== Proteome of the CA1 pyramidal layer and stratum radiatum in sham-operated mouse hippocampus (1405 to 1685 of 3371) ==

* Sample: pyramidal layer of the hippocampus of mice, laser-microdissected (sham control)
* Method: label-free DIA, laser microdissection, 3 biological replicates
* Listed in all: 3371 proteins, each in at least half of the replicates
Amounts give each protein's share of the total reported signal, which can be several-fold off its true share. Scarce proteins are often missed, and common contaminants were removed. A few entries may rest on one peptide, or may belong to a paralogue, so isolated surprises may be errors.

1405. Api5, Apoptosis inhibitor 5 [O35841]; 81 ppm
1406. Trim3, Tripartite motif-containing protein 3 [Q9R1R2]; 81 ppm
1407. Tial1, Nucleolysin TIAR [P70318]; 81 ppm
1408. Cacna1e, Voltage-dependent R-type calcium channel subunit alpha-1E [Q61290]; 81 ppm
1409. Smpd3, Sphingomyelin phosphodiesterase 3 [Q9JJY3]; 80 ppm
1410. Hdac1, Histone deacetylase 1 [O09106]; 80 ppm
1411. Lrrtm1, Leucine-rich repeat transmembrane neuronal protein 1 [Q8K377]; 80 ppm
1412. Trhde, Thyrotropin-releasing hormone-degrading ectoenzyme [Q8K093]; 80 ppm
1413. Brsk1, Serine/threonine-protein kinase BRSK1 [Q5RJI5]; 80 ppm
1414. Scai, Protein SCAI [Q8C8N2]; 80 ppm
1415. Rab5c, Ras-related protein Rab-5C [P35278]; 80 ppm
1416. Stt3b, Dolichyl-diphosphooligosaccharide--protein glycosyltransferase subunit STT3B [Q3TDQ1]; 80 ppm
1417. Cdipt, CDP-diacylglycerol--inositol 3-phosphatidyltransferase [Q8VDP6]; 80 ppm
1418. Ppp4c, Serine/threonine-protein phosphatase 4 catalytic subunit [P97470]; 80 ppm
1419. Tom1, Target of Myb1 membrane trafficking protein [O88746]; 80 ppm
1420. Mbnl1, Muscleblind-like protein 1 [Q9JKP5]; 80 ppm
1421. Mapk3, Mitogen-activated protein kinase 3 [Q63844]; 80 ppm
1422. Nefm, Neurofilament medium polypeptide [P08553]; 80 ppm
1423. Pafah1b1, Platelet-activating factor acetylhydrolase IB subunit beta [P63005]; 80 ppm
1424. Gpx1, Glutathione peroxidase 1 [P11352]; 80 ppm
1425. Ndufb9, NADH dehydrogenase [ubiquinone] 1 beta subcomplex subunit 9 [Q9CQJ8]; 80 ppm
1426. Pnpo, Pyridoxine-5'-phosphate oxidase [Q91XF0]; 80 ppm
1427. Kiaa1671, Uncharacterized protein KIAA1671 [Q8BRV5]; 80 ppm
1428. Osbpl1a, Oxysterol-binding protein-related protein 1 [Q91XL9]; 80 ppm
1429. Atp6v1g1, V-type proton ATPase subunit G 1 [Q9CR51]; 79 ppm
1430. Faah, Fatty-acid amide hydrolase 1 [O08914]; 79 ppm
1431. Tln2, Talin-2 [Q71LX4]; 79 ppm
1432. Slc7a5, Large neutral amino acids transporter small subunit 1 [Q9Z127]; 79 ppm
1433. Tecpr1, Tectonin beta-propeller repeat-containing protein 1 [Q80VP0]; 79 ppm
1434. Eif1ax, Eukaryotic translation initiation factor 1A, X-chromosomal [Q8BMJ3]; 79 ppm
1435. Jup, Junction plakoglobin [Q02257]; 78 ppm
1436. Cars1, Cysteine--tRNA ligase, cytoplasmic [Q9ER72]; 78 ppm
1437. Fgf1, Fibroblast growth factor 1 [P61148]; 78 ppm
1438. Sec23a, Protein transport protein Sec23A [Q01405]; 78 ppm
1439. Mat2a, S-adenosylmethionine synthase isoform type-2 [Q3THS6]; 78 ppm
1440. Maoa, Amine oxidase [flavin-containing] A [Q64133]; 78 ppm
1441. Eif4e, Eukaryotic translation initiation factor 4E [P63073]; 78 ppm
1442. Edc4, Enhancer of mRNA-decapping protein 4 [Q3UJB9]; 78 ppm
1443. Acat2, Acetyl-CoA acetyltransferase, cytosolic [Q8CAY6]; 78 ppm
1444. Eftud2, 116 kDa U5 small nuclear ribonucleoprotein component [O08810]; 78 ppm
1445. Camk2g, Calcium/calmodulin-dependent protein kinase type II subunit gamma [Q923T9]; 78 ppm
1446. Rps7, Small ribosomal subunit protein eS7 [P62082]; 77 ppm
1447. Nsmf, NMDA receptor synaptonuclear signaling and neuronal migration factor [Q99NF2]; 77 ppm
1448. Apex1, DNA repair nuclease/redox regulator APEX1 [P28352]; 77 ppm
1449. Nsun2, RNA cytosine C(5)-methyltransferase NSUN2 [Q1HFZ0]; 77 ppm
1450. Twf1, Twinfilin-1 [Q91YR1]; 77 ppm
1451. Lrrc57, Leucine-rich repeat-containing protein 57 [Q9D1G5]; 77 ppm
1452. Nagk, N-acetyl-D-glucosamine kinase [Q9QZ08]; 77 ppm
1453. Mrps16, Small ribosomal subunit protein bS16m [Q9CPX7]; 77 ppm
1454. Kcnc1, Voltage-gated potassium channel KCNC1 [P15388]; 77 ppm
1455. Dctn6, Dynactin subunit 6 [Q9WUB4]; 77 ppm
1456. Fam136a, Protein FAM136A [Q9CR98]; 77 ppm
1457. Xpnpep1, Xaa-Pro aminopeptidase 1 [Q6P1B1]; 77 ppm
1458. Ddx42, ATP-dependent RNA helicase DDX42 [Q810A7]; 76 ppm
1459. Exoc4, Exocyst complex component 4 [O35382]; 76 ppm
1460. Acsbg1, Long-chain-fatty-acid--CoA ligase ACSBG1 [Q99PU5]; 76 ppm
1461. Gnb5, Guanine nucleotide-binding protein subunit beta-5 [P62881]; 76 ppm
1462. Psme2, Proteasome activator complex subunit 2 [P97372]; 76 ppm
1463. Rab10, Ras-related protein Rab-10 [P61027]; 76 ppm
1464. Prkar1a, cAMP-dependent protein kinase type I-alpha regulatory subunit [Q9DBC7]; 76 ppm
1465. Pvalb, Parvalbumin alpha [P32848]; 76 ppm
1466. Ncln, BOS complex subunit NCLN [Q8VCM8]; 76 ppm
1467. Fmnl1, Formin-like protein 1 [Q9JL26]; 76 ppm
1468. Dynlt3, Dynein light chain Tctex-type 3 [P56387]; 76 ppm
1469. Appl1, DCC-interacting protein 13-alpha [Q8K3H0]; 76 ppm
1470. Pcyox1l, Prenylcysteine oxidase 1-like [Q8C7K6]; 75 ppm
1471. Dlgap3, Disks large-associated protein 3 [Q6PFD5]; 75 ppm
1472. Tpr, Nucleoprotein TPR [F6ZDS4]; 75 ppm
1473. Ngef, Ephexin-1 [Q8CHT1]; 75 ppm
1474. Akr7a2, Aflatoxin B1 aldehyde reductase member 2 [Q8CG76]; 75 ppm
1475. Tpp2, Tripeptidyl-peptidase 2 [Q64514]; 75 ppm
1476. Ajm1, Apical junction component 1 homolog [A2AJA9]; 74 ppm
1477. Gabbr1, Gamma-aminobutyric acid type B receptor subunit 1 [Q9WV18]; 74 ppm
1478. Dgkg, Diacylglycerol kinase gamma [Q91WG7]; 74 ppm
1479. Arl15, ADP-ribosylation factor-like protein 15 [Q8BGR6]; 74 ppm
1480. Ptgds, Prostaglandin-H2 D-isomerase [O09114]; 74 ppm
1481. Fam169a, Soluble lamin-associated protein of 75 kDa [Q5XG69]; 74 ppm
1482. Sik3, Serine/threonine-protein kinase SIK3 [Q6P4S6]; 74 ppm
1483. Tprg1l, Tumor protein p63-regulated gene 1-like protein [Q9DBS2]; 74 ppm
1484. Dhx15, ATP-dependent RNA helicase DHX15 [O35286]; 74 ppm
1485. Ddi2, Protein DDI1 homolog 2 [A2ADY9]; 74 ppm
1486. Cdc42bpb, Serine/threonine-protein kinase MRCK beta [Q7TT50]; 74 ppm
1487. Emc8, ER membrane protein complex subunit 8 [O70378]; 73 ppm
1488. Rab4a, Ras-related protein Rab-4A [P56371]; 73 ppm
1489. Ppp6r2, Serine/threonine-protein phosphatase 6 regulatory subunit 2 [Q8R3Q2]; 73 ppm
1490. Fsd1, Fibronectin type III and SPRY domain-containing protein 1 [Q7TPM6]; 73 ppm
1491. Grm1, Metabotropic glutamate receptor 1 [P97772]; 73 ppm
1492. Idh1, Isocitrate dehydrogenase [NADP] cytoplasmic [O88844]; 73 ppm
1493. Psmd2, 26S proteasome non-ATPase regulatory subunit 2 [Q8VDM4]; 73 ppm
1494. Lsm8, U6 snRNA-associated Sm-like protein LSm8 [Q6ZWM4]; 73 ppm
1495. Srgap2, SLIT-ROBO Rho GTPase-activating protein 2 [Q91Z67]; 73 ppm
1496. Eif3d, Eukaryotic translation initiation factor 3 subunit D [O70194]; 73 ppm
1497. Slc1a4, Neutral amino acid transporter A [O35874]; 73 ppm
1498. Pak2, Serine/threonine-protein kinase PAK 2 [Q8CIN4]; 73 ppm
1499. Ugp2, UTP--glucose-1-phosphate uridylyltransferase [Q91ZJ5]; 73 ppm
1500. Meioc, Meiosis-specific coiled-coil domain-containing protein MEIOC [A2AG06]; 73 ppm
1501. Hcn2, Potassium/sodium hyperpolarization-activated cyclic nucleotide-gated channel 2 [O88703]; 72 ppm
1502. Ptges3, Prostaglandin E synthase 3 [Q9R0Q7]; 72 ppm
1503. Rbbp7, Histone-binding protein RBBP7 [Q60973]; 72 ppm
1504. Bcr, Breakpoint cluster region protein [Q6PAJ1]; 72 ppm
1505. Them6, Protein THEM6 [Q80ZW2]; 72 ppm
1506. Clu, Clusterin [Q06890]; 72 ppm
1507. Nme2, Nucleoside diphosphate kinase B [Q01768]; 72 ppm
1508. Eif3l, Eukaryotic translation initiation factor 3 subunit L [Q8QZY1]; 72 ppm
1509. Caprin1, Caprin-1 [Q60865]; 72 ppm
1510. Cnpy2, Protein canopy homolog 2 [Q9QXT0]; 72 ppm
1511. Dbi, Acyl-CoA-binding protein [P31786]; 72 ppm
1512. Mif, Macrophage migration inhibitory factor [P34884]; 72 ppm
1513. Jph3, Junctophilin-3 [Q9ET77]; 72 ppm
1514. Tom1l2, TOM1-like protein 2 [Q5SRX1]; 72 ppm
1515. Znf326, DBIRD complex subunit ZNF326 [O88291]; 72 ppm
1516. Ppp2r5e, Serine/threonine-protein phosphatase 2A 56 kDa regulatory subunit epsilon isoform [Q61151]; 71 ppm
1517. Arhgef6, Rho guanine nucleotide exchange factor 6 [Q8K4I3]; 71 ppm
1518. Arfip2, Arfaptin-2 [Q8K221]; 71 ppm
1519. Mark1, Serine/threonine-protein kinase MARK1 [Q8VHJ5]; 71 ppm
1520. Isyna1, Inositol-3-phosphate synthase 1 [Q9JHU9]; 71 ppm
1521. Arl3, ADP-ribosylation factor-like protein 3 [Q9WUL7]; 71 ppm
1522. Atp9a, Probable phospholipid-transporting ATPase IIA [O70228]; 71 ppm
1523. Tma7, Translation machinery-associated protein 7 [Q8K003]; 71 ppm
1524. Ppfia2, Liprin-alpha-2 [Q8BSS9]; 71 ppm
1525. Abhd16a, Phosphatidylserine lipase ABHD16A [Q9Z1Q2]; 71 ppm
1526. Ap3d1, AP-3 complex subunit delta-1 [O54774]; 71 ppm
1527. Magi2, Membrane-associated guanylate kinase, WW and PDZ domain-containing protein 2 [Q9WVQ1]; 71 ppm
1528. Scg5, Neuroendocrine protein 7B2 [P12961]; 71 ppm
1529. Erp44, Endoplasmic reticulum resident protein 44 [Q9D1Q6]; 71 ppm
1530. Dkc1, H/ACA ribonucleoprotein complex subunit DKC1 [Q9ESX5]; 71 ppm
1531. Slc25a11, Mitochondrial 2-oxoglutarate/malate carrier protein [Q9CR62]; 71 ppm
1532. Map2k6, Dual specificity mitogen-activated protein kinase kinase 6 [P70236]; 70 ppm
1533. Cplx1, Complexin-1 [P63040]; 70 ppm
1534. Prickle2, Prickle-like protein 2 [Q80Y24]; 70 ppm
1535. Shank2, SH3 and multiple ankyrin repeat domains protein 2 [Q80Z38]; 70 ppm
1536. Sae1, SUMO-activating enzyme subunit 1 [Q9R1T2]; 70 ppm
1537. Arpp19, cAMP-regulated phosphoprotein 19 [P56212]; 70 ppm
1538. Top1, DNA topoisomerase 1 [Q04750]; 70 ppm
1539. Ube3a, Ubiquitin-protein ligase E3A [O08759]; 70 ppm
1540. Stk24, Serine/threonine-protein kinase 24 [Q99KH8]; 70 ppm
1541. Camkk2, Calcium/calmodulin-dependent protein kinase kinase 2 [Q8C078]; 70 ppm
1542. Nfia, Nuclear factor 1 A-type [Q02780]; 70 ppm
1543. Kcnab1, Voltage-gated potassium channel subunit beta-1 [P63143]; 70 ppm
1544. Fn3krp, Ketosamine-3-kinase [Q8K274]; 70 ppm
1545. Gak, Cyclin-G-associated kinase [Q99KY4]; 70 ppm
1546. Sh3bgrl2, SH3 domain-binding glutamic acid-rich-like protein 2 [Q8BG73]; 70 ppm
1547. Rimbp2, RIMS-binding protein 2 [Q80U40]; 69 ppm
1548. Ubr4, E3 ubiquitin-protein ligase UBR4 [A2AN08]; 69 ppm
1549. Sec13, Protein SEC13 homolog [Q9D1M0]; 69 ppm
1550. Farp1, FERM, ARHGEF and pleckstrin domain-containing protein 1 [F8VPU2]; 69 ppm
1551. Ndufb6, NADH dehydrogenase [ubiquinone] 1 beta subcomplex subunit 6 [Q3UIU2]; 69 ppm
1552. Ubxn6, UBX domain-containing protein 6 [Q99PL6]; 69 ppm
1553. Epdr1, Mammalian ependymin-related protein 1 [Q99M71]; 69 ppm
1554. Csnk1d, Casein kinase I isoform delta [Q9DC28]; 69 ppm
1555. Ndufa1, NADH dehydrogenase [ubiquinone] 1 alpha subcomplex subunit 1 [O35683]; 69 ppm
1556. Vti1a, Vesicle transport through interaction with t-SNAREs homolog 1A [O89116]; 69 ppm
1557. Ctnnb1, Catenin beta-1 [Q02248]; 69 ppm
1558. Acadl, Long-chain specific acyl-CoA dehydrogenase, mitochondrial [P51174]; 69 ppm
1559. Nop56, Nucleolar protein 56 [Q9D6Z1]; 69 ppm
1560. Nt5c, 5'(3')-deoxyribonucleotidase, cytosolic type [Q9JM14]; 69 ppm
1561. Ado, 2-aminoethanethiol dioxygenase [Q6PDY2]; 69 ppm
1562. Tf, Serotransferrin [Q921I1]; 68 ppm
1563. Fgf12, Fibroblast growth factor 12 [P61329]; 68 ppm
1564. Acp1, Low molecular weight phosphotyrosine protein phosphatase [Q9D358]; 68 ppm
1565. Rab27b, Ras-related protein Rab-27B [Q99P58]; 68 ppm
1566. Aifm1, Apoptosis-inducing factor 1, mitochondrial [Q9Z0X1]; 68 ppm
1567. Nedd4, E3 ubiquitin-protein ligase NEDD4 [P46935]; 68 ppm
1568. Qars1, Glutamine--tRNA ligase [Q8BML9]; 68 ppm
1569. Strip1, Striatin-interacting protein 1 [Q8C079]; 68 ppm
1570. Htt, Huntingtin [P42859]; 68 ppm
1571. Dtna, Dystrobrevin alpha [Q9D2N4]; 68 ppm
1572. Pithd1, PITH domain-containing protein 1 [Q8BWR2]; 68 ppm
1573. Rragd/Rragc, Ras-related GTP-binding protein D [Q7TT45]; 67 ppm
1574. Tmem109, Voltage-gated monoatomic cation channel TMEM109 [Q3UBX0]; 67 ppm
1575. Timm8b, Mitochondrial import inner membrane translocase subunit Tim8 B [P62077]; 67 ppm
1576. Fkbp1a, Peptidyl-prolyl cis-trans isomerase FKBP1A [P26883]; 67 ppm
1577. Tardbp, TAR DNA-binding protein 43 [Q921F2]; 67 ppm
1578. Epn2, Epsin-2 [Q8CHU3]; 67 ppm
1579. Abi2, Abl interactor 2 [P62484]; 67 ppm
1580. Taok1, Serine/threonine-protein kinase TAO1 [Q5F2E8]; 67 ppm
1581. Tanc2, Protein TANC2 [A2A690]; 66 ppm
1582. Ociad1, OCIA domain-containing protein 1 [Q9CRD0]; 66 ppm
1583. Usp9x, Ubiquitin carboxyl-terminal hydrolase 9X [P70398]; 66 ppm
1584. Tsg101, Tumor susceptibility gene 101 protein [Q61187]; 66 ppm
1585. Adss2, Adenylosuccinate synthetase isozyme 2 [P46664]; 66 ppm
1586. Clasp2, CLIP-associating protein 2 [Q8BRT1]; 66 ppm
1587. Ndufs6, NADH dehydrogenase [ubiquinone] iron-sulfur protein 6, mitochondrial [P52503]; 66 ppm
1588. Abcf2, ATP-binding cassette sub-family F member 2 [Q99LE6]; 66 ppm
1589. Pts, 6-pyruvoyl tetrahydrobiopterin synthase [Q9R1Z7]; 66 ppm
1590. Apeh, Acylamino-acid-releasing enzyme [Q8R146]; 66 ppm
1591. Rpn1, Dolichyl-diphosphooligosaccharide--protein glycosyltransferase subunit 1 [Q91YQ5]; 66 ppm
1592. Mthfd1l, Monofunctional C1-tetrahydrofolate synthase, mitochondrial [Q3V3R1]; 66 ppm
1593. Trim46, Tripartite motif-containing protein 46 [Q7TNM2]; 66 ppm
1594. Lrpprc, Leucine-rich PPR motif-containing protein, mitochondrial [Q6PB66]; 66 ppm
1595. Sugt1, Protein SGT1 homolog [Q9CX34]; 66 ppm
1596. Dtd1, D-aminoacyl-tRNA deacylase 1 [Q9DD18]; 66 ppm
1597. Cyld, Ubiquitin carboxyl-terminal hydrolase CYLD [Q80TQ2]; 66 ppm
1598. Ica1, Islet cell autoantigen 1 [P97411]; 66 ppm
1599. Prep, Prolyl endopeptidase [Q9QUR6]; 66 ppm
1600. Kcnj10, ATP-sensitive inward rectifier potassium channel 10 [Q9JM63]; 66 ppm
1601. Nlgn2, Neuroligin-2 [Q69ZK9]; 65 ppm
1602. Hadh, Hydroxyacyl-coenzyme A dehydrogenase, mitochondrial [Q61425]; 65 ppm
1603. Ap3b1, AP-3 complex subunit beta-1 [Q9Z1T1]; 65 ppm
1604. Nif3l1, NIF3-like protein 1 [Q9EQ80]; 65 ppm
1605. Enah, Protein enabled homolog [Q03173]; 65 ppm
1606. Strap, Serine-threonine kinase receptor-associated protein [Q9Z1Z2]; 65 ppm
1607. Bles03, UPF0696 protein C11orf68 homolog [Q8VD62]; 65 ppm
1608. Rabif, Guanine nucleotide exchange factor MSS4 [Q91X96]; 65 ppm
1609. Rbm12, RNA-binding protein 12 [Q8R4X3]; 65 ppm
1610. Mff, Mitochondrial fission factor [Q6PCP5]; 65 ppm
1611. Tcea1, Transcription elongation factor A protein 1 [P10711]; 65 ppm
1612. Kiaa1549, UPF0606 protein KIAA1549 [Q68FD9]; 65 ppm
1613. Ubl5, Ubiquitin-like protein 5 [Q9EPV8]; 65 ppm
1614. Sms, Spermine synthase [P97355]; 64 ppm
1615. Pepd, Xaa-Pro dipeptidase [Q11136]; 64 ppm
1616. Map7d1, MAP7 domain-containing protein 1 [A2AJI0]; 64 ppm
1617. Hnrnpa0, Heterogeneous nuclear ribonucleoprotein A0 [Q9CX86]; 64 ppm
1618. Oat, Ornithine aminotransferase, mitochondrial [P29758]; 64 ppm
1619. Micu3, Calcium uptake protein 3, mitochondrial [Q9CTY5]; 64 ppm
1620. Elmo2, Engulfment and cell motility protein 2 [Q8BHL5]; 64 ppm
1621. Trappc1, Trafficking protein particle complex subunit 1 [Q5NCF2]; 64 ppm
1622. Fhl2, Four and a half LIM domains protein 2 [O70433]; 64 ppm
1623. Bub3, Mitotic checkpoint protein BUB3 [Q9WVA3]; 64 ppm
1624. Huwe1, E3 ubiquitin-protein ligase HUWE1 [Q7TMY8]; 64 ppm
1625. Paics, Bifunctional phosphoribosylaminoimidazole carboxylase/phosphoribosylaminoimidazole succinocarboxamide synthetase [Q9DCL9]; 63 ppm
1626. Zranb2, Zinc finger Ran-binding domain-containing protein 2 [Q9R020]; 63 ppm
1627. Wdr48, WD repeat-containing protein 48 [Q8BH57]; 63 ppm
1628. Gabbr2, Gamma-aminobutyric acid type B receptor subunit 2 [Q80T41]; 63 ppm
1629. Dclk2, Serine/threonine-protein kinase DCLK2 [Q6PGN3]; 63 ppm
1630. Slc27a4, Long-chain fatty acid transport protein 4 [Q91VE0]; 63 ppm
1631. Chrm1, Muscarinic acetylcholine receptor M1 [P12657]; 63 ppm
1632. Tesc, Calcineurin B homologous protein 3 [Q9JKL5]; 63 ppm
1633. Stoml2, Stomatin-like protein 2, mitochondrial [Q99JB2]; 63 ppm
1634. Nfs1, Cysteine desulfurase [Q9Z1J3]; 63 ppm
1635. Rdx, Radixin [P26043]; 63 ppm
1636. Pdk3, [Pyruvate dehydrogenase (acetyl-transferring)] kinase isozyme 3, mitochondrial [Q922H2]; 63 ppm
1637. Elavl4, ELAV-like protein 4 [Q61701]; 63 ppm
1638. Flad1, FAD synthase [Q8R123]; 63 ppm
1639. Sipa1l1, Signal-induced proliferation-associated 1-like protein 1 [Q8C0T5]; 63 ppm
1640. Abhd12, Lysophosphatidylserine lipase ABHD12 [Q99LR1]; 62 ppm
1641. Vgf, Neurosecretory protein VGF [Q0VGU4]; 62 ppm
1642. Lrrc47, Leucine-rich repeat-containing protein 47 [Q505F5]; 62 ppm
1643. Kcnc3, Voltage-gated potassium channel KCNC3 [Q63959]; 62 ppm
1644. Bola2, BolA-like protein 2 [Q8BGS2]; 62 ppm
1645. Aco1, Cytoplasmic aconitate hydratase [P28271]; 62 ppm
1646. Nudcd3, NudC domain-containing protein 3 [Q8R1N4]; 62 ppm
1647. Arhgap39, Rho GTPase-activating protein 39 [P59281]; 62 ppm
1648. Ufm1, Ubiquitin-fold modifier 1 [P61961]; 62 ppm
1649. Inpp4a, Inositol polyphosphate-4-phosphatase type I A [Q9EPW0]; 62 ppm
1650. Dpys, Dihydropyrimidinase [Q9EQF5]; 62 ppm
1651. Dnajb1, DnaJ homolog subfamily B member 1 [Q9QYJ3]; 62 ppm
1652. Slc1a3, Excitatory amino acid transporter 1 [P56564]; 62 ppm
1653. Etfdh, Electron transfer flavoprotein-ubiquinone oxidoreductase, mitochondrial [Q921G7]; 62 ppm
1654. Agfg1, Arf-GAP domain and FG repeat-containing protein 1 [Q8K2K6]; 62 ppm
1655. Rap1gap, Rap1 GTPase-activating protein 1 [A2ALS5]; 62 ppm
1656. Sap18, Histone deacetylase complex subunit SAP18 [O55128]; 62 ppm
1657. RTRAF, RNA transcription, translation and transport factor protein [Q9CQE8]; 62 ppm
1658. Hagh, Hydroxyacylglutathione hydrolase, mitochondrial [Q99KB8]; 62 ppm
1659. Map2k4, Dual specificity mitogen-activated protein kinase kinase 4 [P47809]; 61 ppm
1660. Cpne1, Copine-1 [Q8C166]; 61 ppm
1661. Raly, RNA-binding protein Raly [Q64012]; 61 ppm
1662. Ddn, Dendrin [Q80TS7]; 61 ppm
1663. Exoc8, Exocyst complex component 8 [Q6PGF7]; 61 ppm
1664. Nrxn1, Neurexin-1 [Q9CS84]; 61 ppm
1665. Cbr4, 3-oxoacyl-[acyl-carrier-protein] reductase [Q91VT4]; 61 ppm
1666. Spag9, C-Jun-amino-terminal kinase-interacting protein 4 [Q58A65]; 61 ppm
1667. Gfm1, Elongation factor G, mitochondrial [Q8K0D5]; 61 ppm
1668. Nova2, RNA-binding protein Nova-2 [A0A1W2P872]; 61 ppm
1669. Fkbp5, Peptidyl-prolyl cis-trans isomerase FKBP5 [Q64378]; 61 ppm
1670. Tfrc, Transferrin receptor protein 1 [Q62351]; 61 ppm
1671. Snrnp200, U5 small nuclear ribonucleoprotein 200 kDa helicase [Q6P4T2]; 61 ppm
1672. Rabggtb, Geranylgeranyl transferase type-2 subunit beta [P53612]; 61 ppm
1673. Fry, Protein furry homolog [E9Q8I9]; 61 ppm
1674. Vcl, Vinculin [Q64727]; 61 ppm
1675. Diras1, GTP-binding protein Di-Ras1 [Q91Z61]; 61 ppm
1676. Kpna6, Importin subunit alpha-7 [O35345]; 61 ppm
1677. Cds2, Phosphatidate cytidylyltransferase 2 [Q99L43]; 61 ppm
1678. Vps36, Vacuolar protein-sorting-associated protein 36 [Q91XD6]; 61 ppm
1679. Ivd, Isovaleryl-CoA dehydrogenase, mitochondrial [Q9JHI5]; 61 ppm
1680. Rab21, Ras-related protein Rab-21 [P35282]; 60 ppm
1681. Rnmt, mRNA cap guanine-N(7) methyltransferase [Q9D0L8]; 60 ppm
1682. Inpp1, Inositol polyphosphate 1-phosphatase [P49442]; 60 ppm
1683. Hacd3, Very-long-chain (3R)-3-hydroxyacyl-CoA dehydratase 3 [Q8K2C9]; 60 ppm
1684. Ndufab1, Acyl carrier protein, mitochondrial [Q9CR21]; 60 ppm
1685. Fxr1, RNA-binding protein FXR1 [Q61584]; 60 ppm